== Sus scrofa cullin 7 (CUL7) ==

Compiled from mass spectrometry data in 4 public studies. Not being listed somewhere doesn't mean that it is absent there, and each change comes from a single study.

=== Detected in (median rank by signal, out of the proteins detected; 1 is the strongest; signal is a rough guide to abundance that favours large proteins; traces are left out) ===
- caudate nucleus — rank 310 of 5100 (1 study)
- granulosa cells — rank 1600 of 3700 (2 studies, 1200 to 2000)
- left ventricle — rank 3200 of 5000 (1 study)
- right atrium — rank 3300 of 5200 (1 study)
- right ventricle — rank 3300 of 5000 (1 study)